Title: PC O-38:5

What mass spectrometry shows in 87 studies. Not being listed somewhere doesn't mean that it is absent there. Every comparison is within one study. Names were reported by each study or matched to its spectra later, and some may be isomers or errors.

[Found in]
  blood plasma (Homo sapiens); 9 studies
  blood serum (Homo sapiens); 7 studies
  liver (Mus musculus); 6 studies
  blood serum (Mus musculus); 5 studies
  blood plasma (Mus musculus); 5 studies
  heart (Mus musculus); 4 studies
  cerebral cortex (Mus musculus); 4 studies
  urine (Homo sapiens); 2 studies
  liver (Homo sapiens); 2 studies
  C2C12 cells (Mus musculus); 2 studies
  skeletal muscle (Mus musculus); 2 studies
  basal ganglia (Mus musculus); 2 studies
  cerebellum (Mus musculus); 2 studies
  hippocampus (Mus musculus); 2 studies
  hypothalamus (Mus musculus); 2 studies
  medulla (Mus musculus); 2 studies
  midbrain (Mus musculus); 2 studies
  olfactory bulb (Mus musculus); 2 studies
  thalamus (Mus musculus); 2 studies
  blood serum (Rattus norvegicus); 2 studies
  blood plasma (Rattus norvegicus); 2 studies
  liver (Rattus norvegicus); 2 studies
  blood serum (Bos taurus); 1 study
  duodenum (Canis lupus familiaris); 1 study
  ileum (Canis lupus familiaris); 1 study
  colon (Canis lupus familiaris); 1 study
  rectum (Canis lupus familiaris); 1 study
  blood plasma (Canis lupus familiaris); 1 study
  skeletal muscle (Danio rerio); 1 study
  whole body (Haemonchus contortus); 1 study
  HEK293 cells (Homo sapiens); 1 study
  subcutaneous adipose tissue (Homo sapiens); 1 study
  visceral adipose tissue (Homo sapiens); 1 study
  adipocytes (Homo sapiens); 1 study
  bronchoalveolar lavage fluid (Homo sapiens); 1 study
  K562 cells (Homo sapiens); 1 study
  iPSC-derived cardiomyocytes (Homo sapiens); 1 study
  CD4+ T cells (Homo sapiens); 1 study
  breast milk (Homo sapiens); 1 study
  melanoma xenograft tumor (Homo sapiens with Mus musculus); 1 study
  22Rv1 cells (Homo sapiens); 1 study
  induced pluripotent stem cells (Homo sapiens); 1 study
  pluripotent stem cells (Homo sapiens); 1 study
  definitive endoderm (Homo sapiens); 1 study
  anterior foregut endoderm (Homo sapiens); 1 study
  lung progenitor cells (Homo sapiens); 1 study
  hepatocytes (Homo sapiens); 1 study
  HCT116 cells (Homo sapiens); 1 study
  brain organoids (Homo sapiens); 1 study
  HepG2 cells (Homo sapiens); 1 study
  prostate cell lines (Homo sapiens); 1 study
  superior frontal grey matter (Homo sapiens); 1 study
  superior frontal white matter (Homo sapiens); 1 study
  superior parietal grey matter (Homo sapiens); 1 study
  superior parietal white matter (Homo sapiens); 1 study
  A375 cells (Homo sapiens); 1 study
  HCT116 spheroids (Homo sapiens); 1 study
  HT-29 spheroids (Homo sapiens); 1 study
  U2OS cells (Homo sapiens); 1 study
  feces (Homo sapiens); 1 study
  MIA PaCa-2 cells (Homo sapiens); 1 study
  frontal cortex (Homo sapiens); 1 study
  blood (Homo sapiens); 1 study
  HT-1080 cells (Homo sapiens); 1 study
  juvenile whole animal (Metacarcinus magister); 1 study
  whole animal (Metacarcinus magister); 1 study
  adrenal gland (Mus musculus); 1 study
  ear skin (Mus musculus); 1 study
  eye (Mus musculus); 1 study
  kidney (Mus musculus); 1 study
  small intestine (Mus musculus); 1 study
  testis (Mus musculus); 1 study
  white adipose tissue (Mus musculus); 1 study
  gastric antrum (Mus musculus); 1 study
  gastric corpus (Mus musculus); 1 study
  epididymal adipose tissue (Mus musculus); 1 study
  RAW264.7 cells (Mus musculus); 1 study
  entorhinal cortex (Mus musculus); 1 study
  primary visual cortex (Mus musculus); 1 study
  cortical neurons (Mus musculus); 1 study
  pons (Mus musculus); 1 study
  retina (Mus musculus); 1 study
  blood serum (Mus musculus with Toxoplasma gondii); 1 study
  brain (Mus musculus); 1 study
  spinal cord (Mus musculus); 1 study
  lung (Mus musculus); 1 study
  heart ventricle (Mus musculus); 1 study
  mPDAC1 cells (Mus musculus); 1 study
  pancreatic cancer cells (Mus musculus); 1 study
  CD8+ T cells (Mus musculus); 1 study
  blood serum (Oncorhynchus mykiss); 1 study
  hippocampus (Rattus norvegicus); 1 study
  heart (Rattus norvegicus); 1 study
  kidney (Rattus norvegicus); 1 study
  lung (Rattus norvegicus); 1 study

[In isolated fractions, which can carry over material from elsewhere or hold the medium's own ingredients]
  corpus luteum, lipid droplets (Bos taurus); 1 study
  endometrial mesenchymal stem cells, culture medium (Homo sapiens); 1 study
  blood plasma, HDL (Homo sapiens); 1 study
  skeletal muscle, mitochondria (Homo sapiens); 1 study
  frontal cortex, extracellular vesicles (Homo sapiens); 1 study
  gastric antrum, isolated glands (Mus musculus); 1 study
  gastric corpus, isolated glands (Mus musculus); 1 study
  RAW264.7 cells, dense microsomes (Mus musculus); 1 study
  RAW264.7 cells, mitochondria (Mus musculus); 1 study
  RAW264.7 cells, nucleus (Mus musculus); 1 study
  RAW264.7 cells, plasma membrane (Mus musculus); 1 study
  skeletal muscle, mitochondria (Mus musculus); 1 study
  kidney cortex, mitochondria (Rattus norvegicus); 1 study

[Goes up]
  long-chain triglyceride ketogenic diet vs control diet [plasma of mice bearing WM3311 human melanoma xenografts]: 2.2x (n=10)
  LCT-MCT ketogenic diet vs control diet [plasma of mice bearing WM3311 human melanoma xenografts]: 2x (n=10)
  long-chain triglyceride ketogenic diet vs control diet [plasma of mice bearing WM47 human melanoma xenografts]: 1.8x (n=7)
  LCT-MCT ketogenic diet vs control diet [plasma of mice bearing WM47 human melanoma xenografts]: 1.7x (n=7)
  alkylglycerol diet vs standard chow, in dilated cardiomyopathy [blood plasma of 26-week-old female mice]: 1.9x (n=7)
  alkylglycerol diet vs standard chow, in non-transgenic mice [blood plasma of 26-week-old female mice]: 1.8x (n=11)
  Cre-positive (Myrf loss) vs Cre-negative, 6 weeks after tamoxifen [brain of Plp1-iCKO-Myrf mice]: 1.6x (n=3)
  Cre-positive (Myrf loss) vs Cre-negative, 12 weeks after tamoxifen [brain of Plp1-iCKO-Myrf mice]: 1.5x (n=5)
  cerulenin (IC50, 48 h) vs control [human HCT 116 colorectal cancer spheroids]: 1.9x (n=5)
  high fat diet vs control diet, in wild-type mice [heart of 75-day-old mice]: 1.5x (n=8)
  alkylglycerol diet vs standard chow, in dilated cardiomyopathy [ventricles of 26-week-old female mice]: 3.8x (n=7)
  alkylglycerol diet vs standard chow, in non-transgenic mice [ventricles of 26-week-old female mice]: 4.5x (n=11)
  alkylglycerol diet vs standard chow, in dilated cardiomyopathy [ventricles of 26-week-old male mice]: 3.4x (n=8)
  alkylglycerol diet vs standard chow, in non-transgenic mice [ventricles of 26-week-old male mice]: 3.1x (n=7)
  Fads2 knockout vs wild type [kidney of 8-10 week old male C57BL/6J mice]: 1.6x (n=3)
  aged (112 weeks) vs young (8 weeks) [liver of male C57BL/6J mice]: 2x (n=5)
  influenza infection (1 day) vs uninfected, in wild-type mice [lungs of C57BL/6 mice]: 1.9x (n=5)
  Cre-positive (Myrf loss) vs Cre-negative, 12 weeks after tamoxifen [spinal cord of Plp1-iCKO-Myrf mice]: 2.9x (n=5)
  Cre-positive (Myrf loss) vs Cre-negative, 18 weeks after tamoxifen [spinal cord of Plp1-iCKO-Myrf mice]: 1.7x (n=8)
  FTD with GRN mutation vs controls [postmortem superior frontal grey matter of human brain]: 2.2x (n=6)
  focal segmental glomerulosclerosis vs healthy [human urine]: 2.3x (n=9)
  diabetic kidney disease vs healthy control [urine of adult human donors]: 3.2x (n=15)

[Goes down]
  tetracosactide (25 weeks) vs before treatment [blood plasma of fasted adult Beagle dogs in the tetracosactide study]: 2x (n=6)
  3 months after delivery vs at delivery [breast milk of lactating women]: 2.1x (n=44)
  16 weeks vs 3 weeks old [cerebellum of male and female C57BL/6NCrl mice]: 5.8x (n=16)
  16 weeks vs 3 weeks old [cerebral cortex of male and female C57BL/6NCrl mice]: 1.9x (n=16)
  Fads2 knockout vs wild type [ear skin of 8-10 week old male C57BL/6J mice]: 1.9x (n=3)
  outer layer of 3D spheroid vs 2D monolayer [human HCT 116 colon carcinoma cells]: 2x (n=4)
  swim training (4 weeks) vs non-swimming [hearts (ventricles) of adult male FVB/N mice]: 1.6x (n=6)
  PFOA vs vehicle [liver of female humanized PPARa mice]: 2x (n=6)
  alpha-eleostearic acid (50 uM, 24 h) vs vehicle, in RPMI [mouse pancreatic ductal adenocarcinoma mPDAC1 cells cultured in RPMI]: 1.8x (n=3)
  alpha-eleostearic acid (50 uM, 24 h) vs vehicle, in TIFM [mouse pancreatic ductal adenocarcinoma mPDAC1 cells cultured in tumor interstitial fluid medium (TIFM)]: 1.6x (n=3)
  tung oil-BSA vs fatty acid-free BSA, cells in TIFM [mouse mPDAC1 pancreatic cancer cells cultured in TIFM (tumor interstitial fluid medium)]: 1.6x (n=3)
  lipid-depleted vs lipid-replete serum, in TIFM [KrasG12D; Trp53-null mouse pancreatic ductal adenocarcinoma cells (mPDAC1) cultured in TIFM]: 2.1x (n=3)
  lipid-depleted vs lipid-replete serum, in TIFM + arginine [KrasG12D; Trp53-null mouse pancreatic ductal adenocarcinoma cells (mPDAC1) cultured in TIFM supplemented with 1.149 mM arginine]: 1.7x (n=3)
  Fads2 knockout vs wild type [small intestine of 8-10 week old male C57BL/6J mice]: 2.3x (n=3)
  Fads2 knockout vs wild type [testis of 8-10 week old male C57BL/6J mice]: 4.7x (n=3)
  Alport syndrome vs diabetic kidney disease [urine of adult human donors]: 3x (n=15)

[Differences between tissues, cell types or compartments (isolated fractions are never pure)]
  cerebellum vs cerebral cortex, both 16 weeks old [Mus musculus]: 14x lower (n=16)